## Homo sapiens H2BC1 (Histone H2B type 1-A)

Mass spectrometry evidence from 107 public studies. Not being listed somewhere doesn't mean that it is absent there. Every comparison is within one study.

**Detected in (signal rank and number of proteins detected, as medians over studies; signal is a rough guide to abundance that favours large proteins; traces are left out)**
* brain organoids (Homo sapiens with Oropouche virus)  #4 of 5200 (1 study)
* meninges  #5 of 3100 (1 study)
* MAST109 cells  #10 of 8700 (1 study)
* KCNR cells  #11 of 8700 (1 study)
* trigeminal ganglion  #7 of 2300 (1 study)
* Mast97 cells  #14 of 8700 (1 study)
* tonsil  #9 of 2200 (1 study)
* anterior lens capsule  #18 of 5500 (1 study)
* myocardium  #13 of 2800 (1 study)
* ovary  #16 of 3600 (2 studies, 10 to 23)
* endometrium  #18 of 4000 (1 study)
* gastric tumor tissue immune cells  #17 of 1600 (1 study)
* medulla oblongata  #29 of 2900 (1 study)
* HMy2.C1R cells  #50 of 7700 (1 study)
* anus  #33 of 2600 (1 study)
* sperm  #35 of 2600 (9 studies, middle half 4 to 140)
* seminal vesicle  #30 of 1800 (1 study)
* appendix  #33 of 2000 (1 study)
* sonicate fluid  #42 of 2700 (1 study)
* K562 cells  #73 of 6000 (8 studies, middle half 26 to 1500)
* seminal plasma  #27 of 780 (1 study)
* patient-derived tumoroids  #83 of 6600 (1 study)
* occipital cortex  #71 of 3800 (1 study)
* semen  #44 of 1300 (2 studies, 10 to 78)
* thyroid  #60 of 2200 (1 study)
* placenta  #96 of 2500 (1 study)
* breast tumor  #140 of 4100 (5 studies, 3 to 2800)
* vertebra bone marrow  #180 of 5400 (1 study)
* gastric tumor stroma  #100 of 1500 (1 study)
* C-33 A cells  #110 of 1400 (1 study)
* RH36 cells  #210 of 4300 (1 study)
* urinary bladder  #160 of 1600 (1 study)
* gastric tumor tissue  #160 of 1500 (1 study)
* testis  #270 of 3900 (2 studies, 27 to 500)
* temporal lobe  #340 of 3800 (1 study)
* iPSC-derived cardioids  #410 of 4600 (1 study)
* oral squamous cell carcinoma  #410 of 4600 (1 study)
* SiHa cells  #290 of 1400 (1 study)
* skull bone marrow  #510 of 4300 (1 study)
* pelvis  #620 of 5400 (1 study)
* lung adenocarcinoma cells  #710 of 7100 (2 studies, 360 to 1100)
* MO3.13 cells  #460 of 2000 (3 studies, 270 to 1700)
* chorionic villi  #410 of 1500 (1 study)
* melanoma  #840 of 6100 (2 studies, 17 to 1700)
* pelvis bone marrow  #810 of 5500 (1 study)
* spleen  #650 of 3200 (1 study)
* high-grade glioma  #580 of 2300 (1 study)
* vertebra  #920 of 5700 (1 study)
* brain  #970 of 5100 (3 studies, 390 to 3100)
* lung  #790 of 3100 (3 studies, 21 to 2800)
* ventricular zone  #770 of 2600 (1 study)
* RD cells  #1400 of 7700 (2 studies, 130 to 2600)
* melanoma tumor  #890 of 2700 (1 study)
* adrenal gland  #1300 of 4900 (2 studies, 19 to 2500)
* substantia nigra  #1400 of 5200 (1 study)
* medulloblastoma  #2100 of 8200 (1 study)
* medulloblastoma tumor  #2100 of 8300 (1 study)
* kidney  #1200 of 2500 (3 studies, 11 to 2200)
* skull  #1500 of 4200 (2 studies, 1400 to 1600)
* rectal cancer  #1500 of 4000 (1 study)
* cortical plate  #1200 of 2600 (1 study)
* breast  #1500 of 3500 (2 studies, 100 to 2800)
* Ewing sarcoma xenograft tumors (Homo sapiens with Mus musculus)  #1900 of 5600 (1 study)
* pancreas  #1400 of 2600 (5 studies, 940 to 1700)
* IMR-90 cells  #2700 of 8100 (1 study)
* RD cells (Homo sapiens with Enterovirus A71)  #1600 of 2600 (1 study)
* trophectoderm-like cells  #2900 of 8600 (1 study)
* giant cell tumor of bone cells  #2700 of 7000 (1 study)
* HT-1080 cells  #2500 of 5000 (1 study)
* SeAx cells  #2100 of 3500 (1 study)
* prostate cancer cells  #3800 of 9600 (1 study)
* kidney tubules  #2800 of 5000 (1 study)
* Burkitt lymphoma tumor  #2800 of 4900 (1 study)
* exocrine pancreas parenchyma  #3300 of 5900 (1 study)
* colon goblet cells  #3700 of 6800 (1 study)
* pluripotent stem cells  #3400 of 5600 (1 study)
* cervical squamous cell carcinoma cells  #3800 of 6300 (1 study)
* SK-BR-3 cells  #3700 of 5600 (1 study)
* osteosarcoma cells  #4300 of 7100 (1 study)
* SUM159PT cells  #3800 of 5600 (1 study)
* pancreatic islets  #4300 of 6900 (1 study)
* TT cells  #4700 of 8100 (1 study)
* exocrine pancreas  #4300 of 6700 (1 study)
* colon organoids  #4500 of 7500 (1 study)

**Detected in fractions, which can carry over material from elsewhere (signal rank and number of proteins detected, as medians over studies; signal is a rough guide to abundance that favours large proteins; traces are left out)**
* BLaER1 cells, chromatin  #2 of 4800 (1 study)
* HEK293 cells, Sarkosyl-soluble fraction  #41 of 3300 (1 study)
* Jurkat cells, extracellular vesicles  #35 of 1600 (1 study)
* K562 cells, lysosomes  #100 of 3700 (1 study)
* SU-DHL-5 cells, chromatin  #560 of 3400 (1 study)
* K562 cells, lysosomal insoluble fraction  #760 of 3600 (1 study)
* NCI-H358 tumoroids, extracellular matrix extract  #750 of 2500 (1 study)

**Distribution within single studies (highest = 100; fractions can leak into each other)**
* pelvis 100, vertebra 70, skull 49
* IGROV1 cells 100, A2780 cells 90, OVSAHO cells 85, ES-2 cells 84, down to JHOC-5 cells 46
* gastric tumor tissue immune cells 100, gastric tumor stroma 17, gastric tumor tissue 7

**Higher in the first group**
* human A375 melanoma cells; gemcitabine plus JNK-IN-8 vs gemcitabine alone: 1.8x (n=3)
* human A375 melanoma cells; vemurafenib (24 h) vs untreated: 1.6x (n=3)
* brain organoids derived from human induced pluripotent stem cells; prototypic OROV BeAn infection vs mock: 1.7x (n=3)
* brain organoids derived from human induced pluripotent stem cells; novel reassortant OROV infection vs mock: 1.5x (n=3)
* human KOLF2.1J iPSCs differentiated into neurons in culture; day 7 of neuronal differentiation vs undifferentiated iPSCs: 22x (n=5)
* human KOLF2.1J iPSCs differentiated into neurons in culture; day 10 of neuronal differentiation vs undifferentiated iPSCs: 8.2x (n=5)
* human KOLF2.1J iPSCs differentiated into neurons in culture; day 14 of neuronal differentiation vs undifferentiated iPSCs: 14x (n=5)
* human KOLF2.1J iPSCs differentiated into neurons in culture; day 21 of neuronal differentiation vs undifferentiated iPSCs: 11x (n=5)
* human KOLF2.1J iPSCs differentiated into neurons in culture; day 28 of neuronal differentiation vs undifferentiated iPSCs: 7.4x (n=5)
* formalin-fixed paraffin-embedded kidney explant tissue from humans; diabetic kidney disease vs non-diseased kidney: 1.6x (n=5)
* WHO grade I meningioma tumour tissue from patients; formalin-fixed paraffin-embedded vs fresh frozen preservation: 9.1x (n=8)
* chromatin-enriched fraction of human H9 naive pluripotent stem cells; DNMT3L knockout vs wild type: 2.9x (n=3)
* formalin-fixed paraffin-embedded pancreas tissue from people; pancreatoblastoma vs normal: 2.5x (n=9)
* sonicate fluid from arthroplasty components removed at revision surgery from people; periprosthetic joint infection vs non-infectious arthroplasty failure: 2.9x (n=24)

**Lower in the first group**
* human A375 melanoma cells; gemcitabine (20 nM, 24 h) vs untreated: 3x (n=3)
* formalin-fixed paraffin-embedded tissue from colorectal cancer patients; primary colorectal cancer tumour vs normal colon tissue: 1.6x (n=16)
* human HT-29 colorectal adenocarcinoma cells; 25 µM mitragynine (24 h) vs DMSO vehicle: quantified only in vehicle control (n=5)
* human HT-29 colorectal adenocarcinoma cells; 50 µM mitragynine (24 h) vs DMSO vehicle: 1.8x (n=5)
* human IMR90 lung fibroblasts; replicative senescence vs proliferative cells: 1.6x (n=4)
* laser-microdissected inner epidermis (excluding stratum corneum) of human skin biopsies; lesional vs non-lesional skin of psoriasis patients: 1.5x (n=8)
* lysosomes isolated by Lyso-IP from human K562 CRISPRi cells (total lysosomal extract); MYLIP knockdown vs non-targeting control: 1.9x (n=3)
* lysosomes isolated by Lyso-IP from human K562 CRISPRi cells (total lysosomal extract); ATP6V1E1 knockdown vs non-targeting control: 4.4x (n=3)
* human K562 chronic myeloid leukemia cells and their imatinib-resistant derivative ImR; imatinib-resistant ImR vs parental K562, both drug-free: 5.4x (n=4)
* early-stage non-small cell lung cancer tumours; squamous cell carcinoma vs adenocarcinoma: 1.4x (n=32)
* human MO3.13 oligodendroglial cell line; PMA vs untreated: 2x (n=3)
* human RPE1 cells arrested in G1 with palbociclib; palbociclib 6 days vs 2 days: 1.6x (n=3)
* human RPE1 cells arrested in G1 with palbociclib; palbociclib alone (enlarged) vs palbociclib plus Torin1 for 6 days: 2.5x (n=3)
* human RPE1 cells arrested in G1 with palbociclib; enlarged cells vs contact-inhibited cells, both in palbociclib for 6 days: 2.3x (n=3)
* formalin-fixed paraffin-embedded testis biopsies from men with azoospermia; Sertoli cell only syndrome vs obstructive azoospermia with normal spermatogenesis: 7x (n=9)
* formalin-fixed paraffin-embedded testis biopsies from men with azoospermia; Sertoli cell only syndrome vs hypospermatogenesis: 4.2x (n=9)

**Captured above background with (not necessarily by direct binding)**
* nascent DNA iPOND pull-downs from human HCT116 cells; EdU-biotin nascent DNA pull-down vs no biotin-azide control: 25x (n=3)

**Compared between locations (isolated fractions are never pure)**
* archival FFPE triple-negative breast cancer tissue, laser-microdissected cellular neighborhoods; immune-enriched vs tumor-enriched cellular neighborhood: 1.9x higher (n=4)
* Homo sapiens CD4+ T cells; nucleus vs cytosol, resting cells: 8.6x higher (n=3)
* Homo sapiens; tumor cell regions vs cancer-associated fibroblast regions: 2.4x lower (n=3)
* Homo sapiens; skull vs pelvis: 2.1x lower (n=15)

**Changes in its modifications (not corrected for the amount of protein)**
* K22 acetylation (Q96A08): human HAP1 cells; MS-275 (3 µM, 24 h) vs untreated: 6.6x higher (n=3)